## Protein content of laser-microdissected airway cells from non-fibrotic human lung (1 to 247 of 1486)

Airway lining cells were cut by laser capture microdissection from formalin-fixed, paraffin-embedded sections of morphologically normal human lung taken at a distance from tumours during resection surgery. The captured cells were analysed by label-free mass spectrometry. These airways serve as the non-fibrotic reference for a study of airways in usual interstitial pneumonia, the histological pattern of idiopathic pulmonary fibrosis.

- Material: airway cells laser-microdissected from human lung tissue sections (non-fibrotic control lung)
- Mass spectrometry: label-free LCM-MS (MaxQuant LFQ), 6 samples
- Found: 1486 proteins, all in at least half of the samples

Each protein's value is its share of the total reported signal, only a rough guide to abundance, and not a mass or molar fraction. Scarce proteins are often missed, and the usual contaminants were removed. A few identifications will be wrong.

rank	gene	accession	description	abundance (%)	detected in
1	H2BC9/H2BC18	Q93079	Histone H2B type 1-H	6.8	6/6
2	H2AJ/H2AC20/H2AC18/…	Q9BTM1	Histone H2A.J	6.6	6/6
3	KRT19	P08727	Keratin, type I cytoskeletal 19	4.8	6/6
4	H3C15/H3-3A/H3C1/…	Q71DI3	Histone H3.2	4.1	6/6
5	H4C1	P62805	Histone H4	4	6/6
6	ACTB	P60709	Actin, cytoplasmic 1	2.7	6/6
7	TUBA1A/TUBA3D/TUBA3C/…	Q71U36	Tubulin alpha-1A chain	1.9	6/6
8	KRT8	P05787	Keratin, type II cytoskeletal 8	1.5	6/6
9	H3-7	Q5TEC6	Histone H3-7	1.4	6/6
10	CAPS	Q13938	Calcyphosin	1.4	6/6
11	TUBB4B/TUBB4A	P68371	Tubulin beta-4B chain	1.2	6/6
12	H1-4	P10412	Histone H1.4	1	6/6
13	HSPB1	P04792	Heat shock protein beta-1	0.78	6/6
14	RPS27A/UBA52/UBB/…	P62979	Ubiquitin-ribosomal protein eS31 fusion protein	0.76	6/6
15	EEF1A1/EEF1A1P5	P68104	Elongation factor 1-alpha 1	0.62	6/6
16	TPPP3	Q9BW30	Tubulin polymerization-promoting protein family member 3	0.61	6/6
17	H1-0	P07305	Histone H1.0	0.59	6/6
18	LMNA	P02545	Prelamin-A/C	0.52	6/6
19	PRDX1	Q06830	Peroxiredoxin-1	0.51	6/6
20	HSPA1B/HSPA1A	P0DMV9	Heat shock 70 kDa protein 1B	0.5	6/6
21	KRT18	P05783	Keratin, type I cytoskeletal 18	0.47	6/6
22	HSP90AA1	P07900	Heat shock protein HSP 90-alpha	0.45	6/6
23	SPTBN1	Q01082	Spectrin beta chain, non-erythrocytic 1	0.44	6/6
24	ANXA2/ANXA2P2	P07355	Annexin A2	0.43	6/6
25	KRT7	P08729	Keratin, type II cytoskeletal 7	0.42	6/6
26	RTN4	Q9NQC3	Reticulon-4	0.4	6/6
27	H2AC25/H2AC6/H2AC4	Q7L7L0	Histone H2A type 3	0.4	6/6
28	PKM	P14618	Pyruvate kinase PKM	0.38	6/6
29	GSTP1	P09211	Glutathione S-transferase P	0.37	6/6
30	PRDX5	P30044	Peroxiredoxin-5, mitochondrial	0.34	6/6
31	PRDX2	P32119	Peroxiredoxin-2	0.32	6/6
32	YWHAE	P62258	14-3-3 protein epsilon	0.31	6/6
33	HNRNPA2B1	P22626	Heterogeneous nuclear ribonucleoproteins A2/B1	0.29	6/6
34	SCGB1A1	P11684	Uteroglobin	0.29	6/6
35	ANXA5	P08758	Annexin A5	0.28	6/6
36	FBN1	P35555	Fibrillin-1	0.28	6/6
37	ANXA1	P04083	Annexin A1	0.27	6/6
38	ATP5F1A	P25705	ATP synthase F(1) complex subunit alpha, mitochondrial	0.27	6/6
39	GSTA1	P08263	Glutathione S-transferase A1	0.26	6/6
40	HNRNPK	P61978	Heterogeneous nuclear ribonucleoprotein K	0.25	6/6
41	CTSD	P07339	Cathepsin D	0.25	6/6
42	MDM1	Q8TC05	Nuclear protein MDM1	0.25	6/6
43	CYB5A	P00167	Cytochrome b5	0.25	6/6
44	HNRNPC	P07910	Heterogeneous nuclear ribonucleoproteins C1/C2	0.24	6/6
45	HSPA8	P11142	Heat shock cognate 71 kDa protein	0.24	6/6
46	EZR	P15311	Ezrin	0.24	6/6
47	ALDH1A1	P00352	Aldehyde dehydrogenase 1A1	0.24	6/6
48	MSN	P26038	Moesin	0.24	6/6
49	S100A6	P06703	Protein S100-A6	0.23	6/6
50	HNRNPM	P52272	Heterogeneous nuclear ribonucleoprotein M	0.23	6/6
51	ENO1	P06733	Alpha-enolase	0.22	6/6
52	AGR2	O95994	Anterior gradient protein 2 homolog	0.22	6/6
53	COL1A2	P08123	Collagen alpha-2(I) chain	0.22	6/6
54	PPIA	P62937	Peptidyl-prolyl cis-trans isomerase A	0.22	6/6
55	VIM	P08670	Vimentin	0.22	6/6
56	CROCC	Q5TZA2	Rootletin	0.21	6/6
57	CALM3/CALM2/CALM1	P0DP25	Calmodulin-3	0.21	6/6
58	TAGLN2	P37802	Transgelin-2	0.2	6/6
59	PDIA3	P30101	Protein disulfide-isomerase A3	0.2	6/6
60	SRSF3	P84103	Serine/arginine-rich splicing factor 3	0.19	6/6
61	COL1A1	P02452	Collagen alpha-1(I) chain	0.19	6/6
62	ANXA4	P09525	Annexin A4	0.19	6/6
63	NAPRT	Q6XQN6	Nicotinate phosphoribosyltransferase	0.18	6/6
64	VAMP8	Q9BV40	Vesicle-associated membrane protein 8	0.18	6/6
65	SFPQ	P23246	Splicing factor, proline- and glutamine-rich	0.18	6/6
66	CRIP1	P50238	Cysteine-rich protein 1	0.17	5/6
67	FABP5	Q01469	Fatty acid-binding protein 5	0.17	6/6
68	HSP90AB1	P08238	Heat shock protein HSP 90-beta	0.17	6/6
69	TKT	P29401	Transketolase	0.17	6/6
70	ATP5F1B	P06576	ATP synthase F(1) complex subunit beta, mitochondrial	0.17	6/6
71	MACROH2A1	O75367	Core histone macro-H2A.1	0.17	6/6
72	GAPDH	P04406	Glyceraldehyde-3-phosphate dehydrogenase	0.17	6/6
73	ALDOA	P04075	Fructose-bisphosphate aldolase A	0.17	6/6
74	DDAH1	O94760	N(G),N(G)-dimethylarginine dimethylaminohydrolase 1	0.16	6/6
75	HSPA5	P11021	Endoplasmic reticulum chaperone BiP	0.16	6/6
76	SRI	P30626	Sorcin	0.16	6/6
77	TPI1	P60174	Triosephosphate isomerase	0.16	6/6
78	AGR3	Q8TD06	Anterior gradient protein 3	0.16	6/6
79	NONO	Q15233	Non-POU domain-containing octamer-binding protein	0.16	6/6
80	S100A11	P31949	Protein S100-A11	0.15	6/6
81	ACTN4	O43707	Alpha-actinin-4	0.15	6/6
82	CLIC6	Q96NY7	Chloride intracellular channel protein 6	0.15	6/6
83	LDHB	P07195	L-lactate dehydrogenase B chain	0.15	6/6
84	PDLIM4	P50479	PDZ and LIM domain protein 4	0.15	3/6
85	YWHAH	Q04917	14-3-3 protein eta	0.14	6/6
86	CFL1	P23528	Cofilin-1	0.14	6/6
87	ACLY	P53396	ATP-citrate synthase	0.14	5/6
88	MYL6	P60660	Myosin light polypeptide 6	0.14	6/6
89	HSP90B1	P14625	Endoplasmin	0.14	6/6
90	UBA1	P22314	Ubiquitin-like modifier-activating enzyme 1	0.14	6/6
91	LGALS3	P17931	Galectin-3	0.13	6/6
92	YWHAZ	P63104	14-3-3 protein zeta/delta	0.13	6/6
93	LMNB1	P20700	Lamin-B1	0.13	6/6
94	MLF1	P58340	Myeloid leukemia factor 1	0.13	6/6
95	MIF	P14174	Macrophage migration inhibitory factor	0.13	6/6
96	TPM4	P67936	Tropomyosin alpha-4 chain	0.12	6/6
97	KHDRBS1	Q07666	KH domain-containing, RNA-binding, signal transduction-associated protein 1	0.12	6/6
98	HNRNPU	Q00839	Heterogeneous nuclear ribonucleoprotein U	0.12	6/6
99	ERH	P84090	Enhancer of rudimentary homolog	0.12	6/6
100	TUBA1B	P68363	Tubulin alpha-1B chain	0.12	5/6
101	MYH14	Q7Z406	Myosin-14	0.12	6/6
102	IGHG1	P01857	Immunoglobulin heavy constant gamma 1	0.12	6/6
103	ALDH3B1	P43353	Aldehyde dehydrogenase family 3 member B1	0.11	6/6
104	YWHAB	P31946	14-3-3 protein beta/alpha	0.11	6/6
105	AHNAK	Q09666	Neuroblast differentiation-associated protein AHNAK	0.11	6/6
106	ACOT1/ACOT2	Q86TX2	Acyl-coenzyme A thioesterase 1	0.11	5/6
107	SRSF2/SRSF8	Q01130	Serine/arginine-rich splicing factor 2	0.11	6/6
108	HNRNPA1/HNRNPA1L3/HNRNPA1L2	P09651	Heterogeneous nuclear ribonucleoprotein A1	0.1	6/6
109	ERICH3	Q5RHP9	Glutamate-rich protein 3	0.1	6/6
110	IGHA1	P01876	Immunoglobulin heavy constant alpha 1	0.1	6/6
111	ALOX15	P16050	Polyunsaturated fatty acid lipoxygenase ALOX15	0.1	6/6
112	H2BC17/H2BC3	P23527	Histone H2B type 1-O	0.1	6/6
113	ACTC1/ACTA1	P68032	Actin, alpha cardiac muscle 1	0.1	6/6
114	GTF2I	P78347	General transcription factor II-I	0.1	4/6
115	HDGF	P51858	Hepatoma-derived growth factor	0.1	6/6
116	HBD	P02042	Hemoglobin subunit delta	0.1	6/6
117	PGK1	P00558	Phosphoglycerate kinase 1	0.1	6/6
118	PLEC	Q15149	Plectin	0.098	6/6
119	RALGAPA2	Q2PPJ7	Ral GTPase-activating protein subunit alpha-2	0.091	5/6
120	PARK7	Q99497	Parkinson disease protein 7	0.091	6/6
121	HSPA9	P38646	Stress-70 protein, mitochondrial	0.089	6/6
122	ALYREF	Q86V81	THO complex subunit 4	0.089	5/6
123	PGRMC1	O00264	Membrane-associated progesterone receptor component 1	0.088	6/6
124	CANX	P27824	Calnexin	0.088	6/6
125	TMSB4X	P62328	Thymosin beta-4	0.087	6/6
126	TUBB8	Q3ZCM7	Tubulin beta-8 chain	0.087	5/6
127	CGN	Q9P2M7	Cingulin	0.087	6/6
128	RPL31	P62899	Large ribosomal subunit protein eL31	0.086	6/6
129	HNRNPD	Q14103	Heterogeneous nuclear ribonucleoprotein D0	0.086	6/6
130	HSPD1	P10809	60 kDa heat shock protein, mitochondrial	0.086	6/6
131	SOD1	P00441	Superoxide dismutase [Cu-Zn]	0.085	6/6
132	DPYSL2	Q16555	Dihydropyrimidinase-related protein 2	0.085	6/6
133	GANAB	Q14697	Neutral alpha-glucosidase AB	0.084	6/6
134	TUBB	P07437	Tubulin beta chain	0.084	6/6
135	SHTN1	A0MZ66	Shootin-1	0.084	5/6
136	H1-2	P16403	Histone H1.2	0.084	6/6
137	RPL15	P61313	Large ribosomal subunit protein eL15	0.083	6/6
138	RUVBL2	Q9Y230	RuvB-like 2	0.082	6/6
139	RPSA	P08865	Small ribosomal subunit protein uS2	0.08	6/6
140	HMGB1/HMGB1P1	P09429	High mobility group protein B1	0.08	6/6
141	HNRNPA3	P51991	Heterogeneous nuclear ribonucleoprotein A3	0.08	6/6
142	TSTD1	Q8NFU3	Thiosulfate:glutathione sulfurtransferase	0.078	6/6
143	TPM3	P06753	Tropomyosin alpha-3 chain	0.078	6/6
144	KHSRP	Q92945	Far upstream element-binding protein 2	0.078	6/6
145	FLNB	O75369	Filamin-B	0.077	6/6
146	ILF3	Q12906	Interleukin enhancer-binding factor 3	0.076	6/6
147	HNRNPF	P52597	Heterogeneous nuclear ribonucleoprotein F	0.075	6/6
148	RPS4X	P62701	Small ribosomal subunit protein eS4, X isoform	0.075	6/6
149	CTNNA1	P35221	Catenin alpha-1	0.074	6/6
150	HNRNPA0	Q13151	Heterogeneous nuclear ribonucleoprotein A0	0.074	6/6
151	TUFM	P49411	Elongation factor Tu, mitochondrial	0.073	6/6
152	KCTD12	Q96CX2	BTB/POZ domain-containing protein KCTD12	0.073	6/6
153	ALDH9A1	P49189	4-trimethylaminobutyraldehyde dehydrogenase	0.073	6/6
154	RPS19	P39019	Small ribosomal subunit protein eS19	0.072	6/6
155	LGALS1	P09382	Galectin-1	0.072	6/6
156	CAT	P04040	Catalase	0.072	6/6
157	EEF2	P13639	Elongation factor 2	0.072	6/6
158	IGLC3/IGLC2	P0DOY3	Immunoglobulin lambda constant 3	0.072	4/6
159	RPL8	P62917	Large ribosomal subunit protein uL2	0.071	6/6
160	MDH2	P40926	Malate dehydrogenase, mitochondrial	0.07	6/6
161	FDXR	P22570	NADPH:adrenodoxin oxidoreductase, mitochondrial	0.07	6/6
162	WDR19	Q8NEZ3	WD repeat-containing protein 19	0.069	4/6
163	GSN	P06396	Gelsolin	0.069	6/6
164	CNDP2	Q96KP4	Cytosolic non-specific dipeptidase	0.068	6/6
165	RPS9	P46781	Small ribosomal subunit protein uS4	0.068	6/6
166	LMNB2	Q03252	Lamin-B2	0.068	6/6
167	SFN	P31947	14-3-3 protein sigma	0.067	5/6
168	MYH9	P35579	Myosin-9	0.067	6/6
169	EPHX1	P07099	Epoxide hydrolase 1	0.067	6/6
170	SRSF7	Q16629	Serine/arginine-rich splicing factor 7	0.066	6/6
171	ANXA11	P50995	Annexin A11	0.066	6/6
172	IDH2	P48735	Isocitrate dehydrogenase [NADP], mitochondrial	0.066	6/6
173	HSPE1	P61604	10 kDa heat shock protein, mitochondrial	0.066	6/6
174	TALDO1	P37837	Transaldolase	0.065	6/6
175	CIMAP1B	A8MYP8	Ciliary microtubule associated protein 1B	0.065	6/6
176	SELENBP1	Q13228	Methanethiol oxidase	0.065	6/6
177	COX5A	P20674	Cytochrome c oxidase subunit 5A, mitochondrial	0.064	6/6
178	RPL7	P18124	Large ribosomal subunit protein uL30	0.064	6/6
179	HNRNPR	O43390	Heterogeneous nuclear ribonucleoprotein R	0.064	6/6
180	DDX39B	Q13838	Spliceosome RNA helicase DDX39B	0.064	6/6
181	TXN	P10599	Thioredoxin	0.064	6/6
182	SLC25A5	P05141	ADP/ATP translocase 2	0.064	6/6
183	CBR1	P16152	Carbonyl reductase [NADPH] 1	0.064	6/6
184	FUBP1	Q96AE4	Far upstream element-binding protein 1	0.063	6/6
185	RPS6	P62753	Small ribosomal subunit protein eS6	0.063	6/6
186	CCT3	P49368	T-complex protein 1 subunit gamma	0.063	6/6
187	NME2/NME2P1	P22392	Nucleoside diphosphate kinase B	0.063	6/6
188	PCBP1	Q15365	Poly(rC)-binding protein 1	0.063	6/6
189	SPTAN1	Q13813	Spectrin alpha chain, non-erythrocytic 1	0.063	6/6
190	MFAP2	P55001	Microfibrillar-associated protein 2	0.062	6/6
191	PEBP1	P30086	Phosphatidylethanolamine-binding protein 1	0.062	6/6
192	RPL13	P26373	Large ribosomal subunit protein eL13	0.061	6/6
193	CBR3	O75828	Carbonyl reductase [NADPH] 3	0.061	5/6
194	AKR1D1	P51857	Aldo-keto reductase family 1 member D1	0.061	6/6
195	RPL10A	P62906	Large ribosomal subunit protein uL1	0.061	6/6
196	S100A9	P06702	Protein S100-A9	0.06	6/6
197	ALCAM	Q13740	CD166 antigen	0.06	6/6
198	LYZ	P61626	Lysozyme C	0.06	6/6
199	SRSF6	Q13247	Serine/arginine-rich splicing factor 6	0.06	6/6
200	NIPSNAP2	O75323	Protein NipSnap homolog 2	0.06	6/6
201	RPL6	Q02878	Large ribosomal subunit protein eL6	0.06	6/6
202	SET/SETSIP	Q01105	Protein SET	0.059	6/6
203	PSAP	P07602	Prosaposin	0.059	6/6
204	CKB	P12277	Creatine kinase B-type	0.059	6/6
205	RPL10	P27635	Large ribosomal subunit protein uL16	0.059	6/6
206	RPS18	P62269	Small ribosomal subunit protein uS13	0.059	6/6
207	RNH1	P13489	Ribonuclease inhibitor	0.059	6/6
208	ELAVL1	Q15717	ELAV-like protein 1	0.059	6/6
209	SRSF1	Q07955	Serine/arginine-rich splicing factor 1	0.058	6/6
210	XRCC6	P12956	X-ray repair cross-complementing protein 6	0.058	6/6
211	RPL3	P39023	Large ribosomal subunit protein uL3	0.058	6/6
212	TGM2	P21980	Protein-glutamine gamma-glutamyltransferase 2	0.057	6/6
213	VDAC2	P45880	Non-selective voltage-gated ion channel VDAC2	0.057	6/6
214	TF	P02787	Serotransferrin	0.057	6/6
215	PRDX6	P30041	Peroxiredoxin-6	0.057	6/6
216	DNAJB6	O75190	DnaJ homolog subfamily B member 6	0.056	6/6
217	DDX17	Q92841	Probable ATP-dependent RNA helicase DDX17	0.056	6/6
218	EIF4A1	P60842	Eukaryotic initiation factor 4A-I	0.056	6/6
219	RPL4	P36578	Large ribosomal subunit protein uL4	0.056	6/6
220	HSPA4L	O95757	Heat shock 70 kDa protein 4L	0.056	6/6
221	SFTPB	P07988	Pulmonary surfactant-associated protein B	0.056	6/6
222	CIRBP	Q14011	Cold-inducible RNA-binding protein	0.056	6/6
223	STOM	P27105	Stomatin	0.056	6/6
224	MATR3	P43243	Matrin-3	0.056	6/6
225	SARG	Q9BW04	Specifically androgen-regulated gene protein	0.056	6/6
226	NCL	P19338	Nucleolin	0.055	6/6
227	STIP1	P31948	Stress-induced-phosphoprotein 1	0.055	6/6
228	EIF4H	Q15056	Eukaryotic translation initiation factor 4H	0.055	6/6
229	IQGAP1	P46940	Ras GTPase-activating-like protein IQGAP1	0.055	6/6
230	ANXA3	P12429	Annexin A3	0.055	6/6
231	RBMX	P38159	RNA-binding motif protein, X chromosome	0.054	6/6
232	H1-5	P16401	Histone H1.5	0.054	6/6
233	UGDH	O60701	UDP-glucose 6-dehydrogenase	0.054	6/6
234	TCP1	P17987	T-complex protein 1 subunit alpha	0.054	6/6
235	P4HB	P07237	Protein disulfide-isomerase	0.053	6/6
236	TACSTD2	P09758	Tumor-associated calcium signal transducer 2	0.053	6/6
237	CLTC	Q00610	Clathrin heavy chain 1	0.053	6/6
238	RAN	P62826	GTP-binding nuclear protein Ran	0.052	6/6
239	AK1	P00568	Adenylate kinase isoenzyme 1	0.052	6/6
240	APCS	P02743	Serum amyloid P-component	0.052	6/6
241	HADHB	P55084	Trifunctional enzyme subunit beta, mitochondrial	0.052	6/6
242	AHCY	P23526	Adenosylhomocysteinase	0.052	6/6
243	RPS2	P15880	Small ribosomal subunit protein uS5	0.052	6/6
244	PDIA6	Q15084	Protein disulfide-isomerase A6	0.051	6/6
245	MARCKS	P29966	Myristoylated alanine-rich C-kinase substrate	0.051	6/6
246	RPS16	P62249	Small ribosomal subunit protein uS9	0.051	6/6
247	SAMHD1	Q9Y3Z3	Deoxynucleoside triphosphate triphosphohydrolase SAMHD1	0.051	6/6

Epithelial keratins 19, 8, 18 and 7 rank high, alongside histones, actin and tubulin. Calcyphosin and TPPP3 point to ciliated cells, and uteroglobin (SCGB1A1) points to club cells.